Cilia- and flagella-associated protein 97 (CFAP97), Homo sapiens [Q9P2B7]

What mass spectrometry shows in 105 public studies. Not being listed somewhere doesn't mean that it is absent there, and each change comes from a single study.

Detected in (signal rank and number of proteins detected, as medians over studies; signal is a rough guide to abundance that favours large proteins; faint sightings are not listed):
- 293T cells (Homo sapiens with Severe acute respiratory syndrome coronavirus 2): #2300 of 7600 (1 study)
- Huh7 cells (Homo sapiens with Severe acute respiratory syndrome coronavirus 2): #2500 of 7600 (1 study)
- 293T cells: #2600 of 7600 (1 study)
- soleus muscle: #2600 of 5800 (1 study)
- cancer cell lines: #3200 of 7300 (1 study)
- mesenchymal stem cells: #3200 of 6300 (1 study)
- pericytes (Homo sapiens with Human immunodeficiency virus 1 with Severe acute respiratory syndrome coronavirus 2): #3400 of 6500 (1 study)
- pericytes: #3400 of 6500 (1 study)
- nasal epithelium ALI culture: #2800 of 4300 (1 study)
- pericytes (Homo sapiens with Severe acute respiratory syndrome coronavirus 2): #3500 of 6500 (1 study)
- LS180 cells: #4500 of 11000 (1 study)
- urothelial cells (Homo sapiens with BK polyomavirus): #3800 of 7500 (1 study)
- bronchoalveolar lavage fluid: #3000 of 4600 (1 study)
- colorectal tumor: #4500 of 10000 (1 study)
- Ramos cells: #3700 of 6800 (1 study)
- Huh7 cells: #4300 of 9200 (2 studies, 2400 to 6300)
- urothelial cells: #3900 of 7500 (1 study)
- nasal epithelium ALI culture (Homo sapiens with Severe acute respiratory syndrome coronavirus 2): #3000 of 4300 (1 study)
- K029A cells: #3600 of 6300 (1 study)
- ARPE-19 cells: #4400 of 8300 (1 study)
- DLD-1 cells: #4300 of 7800 (2 studies, 4000 to 4700)
- MDA-MB-231 cells: #4200 of 7000 (4 studies, 3500 to 5700)
- HEK293T cells: #4300 of 7300 (5 studies, 3900 to 7000)
- 1321N1 cells: #5200 of 11000 (1 study)
- HepG2 cells: #4300 of 7300 (1 study)
- hTERT RPE-1 cells: #4500 of 7800 (2 studies, 3600 to 5400)
- OCI-Ly1 cells: #4600 of 7900 (1 study)
- MD55A3 cells: #4500 of 7700 (1 study)
- Jurkat cells: #4500 of 7700 (1 study)
- HAP1 cells: #4800 of 8600 (3 studies, 3100 to 5800)
- LM2 cells: #4400 of 7100 (1 study)
- SK-MEL-28 cells: #5500 of 11000 (1 study)
- renal proximal tubular epithelial cells (Homo sapiens with BK polyomavirus): #4600 of 7500 (1 study)
- QBI-293 cells: #4400 of 7000 (1 study)
- Flp-In T-REx 293 cells: #4900 of 8300 (1 study)
- renal proximal tubular epithelial cells: #4600 of 7500 (1 study)
- fibroblasts (Homo sapiens with Murine respirovirus): #4600 of 7300 (1 study)
- fibroblasts: #4600 of 7300 (1 study)
- K562 cells: #4500 of 7100 (3 studies, 1200 to 4800)
- SK-N-BE(2) cells: #4800 of 7600 (1 study)
- OV81.2 cells: #4700 of 7200 (1 study)
- HT-29 cells: #4700 of 7100 (2 studies, 4500 to 4900)
- HCT116 cells: #5100 of 8400 (4 studies, 4500 to 5300)
- HEK293 cells: #5200 of 8900 (4 studies, 2300 to 5600)
- IMR-90 cells: #5300 of 8800 (1 study)
- D283 Med cells: #5500 of 9600 (1 study)
- RKO cells: #4800 of 7000 (1 study)
- MFM223 and MDA-MB-231 cells: #4800 of 6900 (1 study)
- induced pluripotent stem cells: #5200 of 8000 (5 studies, 4900 to 5500)
- SH-SY5Y cells: #5500 of 8900 (2 studies, 5400 to 5600)
- A549 cells: #5300 of 7900 (1 study)
- A375 cells: #5700 of 9000 (1 study)
- SW480 cells: #5500 of 8500 (1 study)
- HEK293 Flp-In cells: #5500 of 8400 (1 study)
- SEM cells: #5600 of 8100 (1 study)
- LNCaP cells: #5800 of 8800 (1 study)
- T-REx-293 cells: #6000 of 8900 (1 study)
- embryoid bodies: #6000 of 9000 (1 study)
- embryonic stem cells: #6100 of 9000 (1 study)
- Merkel cell carcinoma xenograft tumor (Homo sapiens with Mus musculus): #6700 of 11000 (1 study)
- SNU-C5 cells (Homo sapiens with Escherichia coli): #6300 of 9100 (1 study)
- prostate cancer cells: #6600 of 9600 (1 study)
- MDA-MB-468 cells: #7500 of 11000 (1 study)

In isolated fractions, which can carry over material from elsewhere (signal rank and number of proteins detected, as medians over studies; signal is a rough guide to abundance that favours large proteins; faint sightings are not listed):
- myoblasts, membranes: #330 of 3000 (1 study)
- MRC-5 cells, membranes: #560 of 2800 (1 study)

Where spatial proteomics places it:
- nucleus: CFBE41o- cells
- microtubule cytoskeleton: HEK293 cells

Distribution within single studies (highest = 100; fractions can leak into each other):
- haematopoietic and lymphoid cancer cell lines 100, kidney cancer cell lines 98, soft tissue cancer cell lines 89, large intestine cancer cell lines 77, down to thyroid cancer cells 18
- SUM149PT cells 100, CAL-51 cells 84, MDA-MB-157 cells 61, T47D cells 59, down to MCF7 cells 39
- SUM185PE cells 100, HCC1937 cells 99, BT-549 cells 90, MDA-MB-231 cells 76, down to HCC2157 cells 52
- fractions of HEK293T cells: microsomes 100, SEC61b-positive ER membrane vesicles 62, whole 52

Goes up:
- EBV infection (2 days) vs uninfected [primary B cells isolated from human peripheral blood and cultured]: 2.2× (n=3)
- EBV infection (4 days) vs uninfected [primary B cells isolated from human peripheral blood and cultured]: 1.6× (n=3)
- EBV infection (7 days) vs uninfected [primary B cells isolated from human peripheral blood and cultured]: 1.6× (n=3)
- Torin vs DMSO [cultured human cells (FamC set)]: 1.4× (n=4)
- MG132 (from 2 h after infection) vs no MG132, in vaccinia virus infection at 12 h [human HFFF-TERT fibroblasts]: 1.7× (n=3)
- iPSC 201B7 vs parental dermal fibroblasts [human induced pluripotent stem cells 201B7 vs human dermal fibroblasts HDF1388 in culture]: quantified only in iPSC (n=3)
- chronic BRAF-inhibitor resistant vs parental, both DMSO-treated [human K029A melanoma cells]: 1.4× (n=3)
- pitavastatin plus GGPP vs pitavastatin alone, in BRAF-inhibitor resistant cells [human K029A melanoma cells]: 1.4× (n=3)
- 100 nM carfilzomib (4 h) vs DMSO [human OPM2 multiple myeloma cells]: 1.4× (n=3)
- JNJ-64619178 plus indisulam (96 h) vs DMSO [human PSN1 pancreatic cancer cells]: 2.1× (n=8)
- palbociclib alone (enlarged) vs palbociclib plus Torin1 for 6 days [human RPE1 cells arrested in G1 with palbociclib]: 1.5× (n=3)

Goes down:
- CR-1-31-B (10 nM, 36 h) vs DMSO [human A375 melanoma cells]: quantified only in A375 DMSO (n=4)
- cortical organoids (IDMA medium) vs undifferentiated iPSCs [10-week cortical organoids differentiated from human induced pluripotent stem cells vs human induced pluripotent stem cells (UCLiOO017-A-1 line)]: quantified only in iPSC (n=3)
- FBL knockdown vs scrambled control, 96 h [cultured human cells]: 1.3× (n=3)
- WEHI-092 (10 µM, 6 h) vs DMSO [human DLD-1 colorectal cancer cells]: 3.4× (n=5)
- WEHI-092 (6 h) vs DMSO [human DLD-1 colorectal adenocarcinoma cells]: 3.4× (n=5)
- invasive carcinoma vs FOXJ1-negative epithelium [laser-microdissected epithelial cells from human fallopian tube lesions and high-grade serous carcinoma]: 1.7× (n=6)
- chronic heat stress 39 °C for 4 days vs 37 °C, Hsp90β knockout [human HEK293T cells]: 1.6× (n=3)
- PHD2 and GSTP1 double knockout vs control [human HT29 colorectal cancer cells]: 1.6× (n=3)
- serum starvation (0.01% FBS, 1 day) vs complete medium [proliferative early-passage human IMR90 lung fibroblasts]: 1.6× (n=3)
- day 1 vs day 0 of neuronal differentiation [H9 human embryonic stem cells differentiating into induced neurons by NGN2 induction]: 1.5× (n=2)
- day 2 vs day 0 of neuronal differentiation [H9 human embryonic stem cells differentiating into induced neurons by NGN2 induction]: 1.5× (n=2)
- day 4 vs day 0 of neuronal differentiation [H9 human embryonic stem cells differentiating into induced neurons by NGN2 induction]: 1.4× (n=2)
- day 6 vs day 0 of neuronal differentiation [H9 human embryonic stem cells differentiating into induced neurons by NGN2 induction]: 1.4× (n=2); this study has 2 more such comparisons
- day 14 of neuronal induction vs undifferentiated iPSCs [human iPSC-derived cells carrying doxycycline-inducible NGN2, cultured feeder-free]: 2.1× (n=3)
- day 17 of differentiation vs day 0 [human induced pluripotent stem cells differentiated into keratinocytes in culture]: 3.1× (n=5)
- day 3 of neuronal differentiation vs undifferentiated iPSCs [human KOLF2.1J iPSCs differentiated into neurons in culture]: 2.5× (n=5)
- pitavastatin (24 h) vs DMSO, in BRAF-inhibitor resistant cells [human K029A melanoma cells]: 1.3× (n=3)
- differentiation day 1 (24 h) vs proliferating myoblasts (day -1) [immortalized human KM155C25 skeletal muscle satellite cells]: 1.5× (n=3)
- differentiation day 2 (48 h) vs proliferating myoblasts (day -1) [immortalized human KM155C25 skeletal muscle satellite cells]: 1.4× (n=3)
- differentiation day 3 (72 h) vs proliferating myoblasts (day -1) [immortalized human KM155C25 skeletal muscle satellite cells]: 1.8× (n=3)
- differentiation day 4 (96 h) vs proliferating myoblasts (day -1) [immortalized human KM155C25 skeletal muscle satellite cells]: 2.2× (n=3)
- compound T (48 h) vs DMSO [human LNCaP cells]: 3.8× (n=3)
- long-term estrogen-deprived (LTED) vs parental, both serum-starved and unstimulated [human MCF7 breast cancer cells]: quantified only in parental 0 min (n=3)
- palbociclib (7 days) vs DMSO, in serum-containing medium [human MDA-MB-231 breast cancer cells]: 1.5× (n=2)
- WEHI-092 (10 µM, 24 h) vs DMSO [human MDA-MB-231 breast cancer cells]: 2.1× (n=5)
- WEHI-092 (6 h) vs DMSO [human MDA-MB-231 breast cancer cells]: 3× (n=5)
- WEHI-092 (24 h) vs DMSO [human MDA-MB-231 breast cancer cells]: 2.1× (n=5)
- YKL-06-102 (24 h) vs DMSO [human MM.1S multiple myeloma cells]: 1.7× (n=2)
- doxycycline-induced CDS2 knockout vs DMSO vehicle [human OMM2.5 uveal melanoma cells expressing Cas9 with a doxycycline-inducible CDS2 sgRNA]: 1.3× (n=3)
- wheldone (1 µM, 24 h) vs DMSO [human OVCAR3 ovarian cancer cells]: 2.3× (n=3)
- PRLX-93936 (500 nM, 10 h) vs DMSO [human PANC-1 pancreatic cancer cells]: 1.6× (n=3)
- RMC-7977 (168 h) vs DMSO [human PANC-1 pancreatic cancer cells]: 1.5× (n=3)
- compound T (48 h) vs DMSO [human PC3 cells]: 1.9× (n=3)
- CTCF degradation by IAA (24 h) vs untreated [human SEM B-cell acute lymphoblastic leukemia cells carrying an auxin-inducible degron on CTCF]: 1.3× (n=3)
- differentiation for 10 days vs undifferentiated, wild type [human SH-SY5Y neuroblastoma cells]: 1.7× (n=3)
- 2 days after wounding vs 1 day after wounding [full-thickness skin biopsies from leg wounds of healthy older adults]: 4× (n=14)
- 7 days after wounding vs 1 day after wounding [full-thickness skin biopsies from leg wounds of healthy older adults]: 3.9× (n=14)
- hypoxia vs normoxia, both at pH 6.4 [human SW1222 colorectal cancer cells]: 2.5× (n=3)
- acidic pH 6.4 vs pH 7.4, both in hypoxia [human SW1222 colorectal cancer cells]: 1.9× (n=3)
- 40 nM bis-HTE-dd-cGAMP for 18 h vs untreated [human THP-1 monocytic cells]: 3.2× (n=4)

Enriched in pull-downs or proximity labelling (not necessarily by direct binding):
- HBc-HA pull-down vs empty vector control pull-down [anti-HA pull-downs from human HepG2-NTCP cells transfected with empty vector or HA-tagged hepatitis B virus core protein]: quantified only in HBc-HA (n=3)

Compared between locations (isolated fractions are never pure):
- FOXJ1-positive vs FOXJ1-negative epithelium [laser-microdissected epithelial cells from human fallopian tube lesions and high-grade serous carcinoma]: 1.8× higher (n=25)
- microsomes vs cell lysate [human HEK293T cells expressing cleavable epitope-tagged SEC61b]: 1.7× higher (n=3)

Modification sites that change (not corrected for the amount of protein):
- S115 phosphorylation (Q9P2B7): 10% serum (10 min) vs untreated [human cardiac myocytes (HCM) in culture]: 5.2× lower (n=4)
- S218 phosphorylation (Q9P2B7): 10% serum (10 min) vs untreated [human cardiac myocytes (HCM) in culture]: 2.7× higher (n=4)
- S218 phosphorylation (Q9P2B7): MRTX1257 (24 h) vs DMSO [human NCI-H358 lung cancer cells]: 2× lower (n=4)
- S218 phosphorylation (Q9P2B7): MRTX1257 (24 h) vs DMSO [human MIA PaCa-2 pancreatic cancer cells]: 2.2× lower (n=4)
- S218 phosphorylation (Q9P2B7): DYRK1A(WT)-SFB overexpression vs parental [human RPE-1 retinal pigment epithelial cells]: 1.3× lower (n=4)
- S218 phosphorylation (Q9P2B7): kinase-dead DYRK1A(K188R)-SFB vs wild-type DYRK1A-SFB overexpression [human RPE-1 retinal pigment epithelial cells]: 1.4× higher (n=4)
- S330 phosphorylation (Q9P2B7): 10% serum (10 min) vs untreated [human cardiac myocytes (HCM) in culture]: 3.3× higher (n=4)
- S474 phosphorylation (Q9P2B7): 10% serum (10 min) vs untreated [human DLD-1 cells]: 49× lower (n=4)
- S482 phosphorylation (Q9P2B7): 10% serum (10 min) vs untreated [human ML-1 cells]: 24× lower (n=4)
- S488 phosphorylation (Q9P2B7): 10% serum (10 min) vs untreated [human cardiac myocytes (HCM) in culture]: 4.3× lower (n=4)
- S488 phosphorylation (Q9P2B7): 10% serum (10 min) vs untreated [human DLD-1 cells]: 1.6× lower (n=4)
- S488 phosphorylation (Q9P2B7): 10% serum (10 min) vs untreated [human HaCaT cells]: 33× lower (n=4)
- S488 phosphorylation (Q9P2B7): MRTX1257 (24 h) vs DMSO [human MIA PaCa-2 pancreatic cancer cells]: 1.6× lower (n=4)
- S488 phosphorylation (Q9P2B7): vvDD-IL2 vaccinia virus infection vs mock [human PANC-1 pancreatic carcinoma cells]: 1.3× lower (n=4)
- S488 phosphorylation (Q9P2B7): USP7 inhibitor (2 h) vs untreated [human retinal pigment epithelial cells]: 1.4× higher (n=3)
- S488 phosphorylation (Q9P2B7): USP7 inhibitor (4 h) vs untreated [human retinal pigment epithelial cells]: 1.7× higher (n=2)
- S488 phosphorylation (Q9P2B7): LB-100 (4 µM, 12 h) vs untreated [human SW-480 colorectal adenocarcinoma cells]: 2× higher (n=4)
- S488 phosphorylation (Q9P2B7): MRTX1257 (24 h) vs DMSO [human SW837 colorectal cancer cells]: 1.4× lower (n=4)
- S493 phosphorylation (Q9P2B7): 30 min anti-IgM stimulation vs unstimulated, both with DMSO solvent [human BL-2 Burkitt lymphoma cells]: 1.4× higher (n=2)
- S497 phosphorylation (Q9P2B7): 10% serum (10 min) vs untreated [human BT-474 cells]: 1.7× lower (n=4)
- S497 phosphorylation (Q9P2B7): 10% serum (10 min) vs untreated [human DLD-1 cells]: 2.6× lower (n=4)
- T133 and/or S138 phosphorylation (Q9P2B7): vvDD-IL2 vaccinia virus infection vs mock [human PANC-1 pancreatic carcinoma cells]: 1.7× lower (n=4)
- Y487 phosphorylation (Q9P2B7): 10% serum (10 min) vs untreated [human ML-1 cells]: 14× higher (n=4)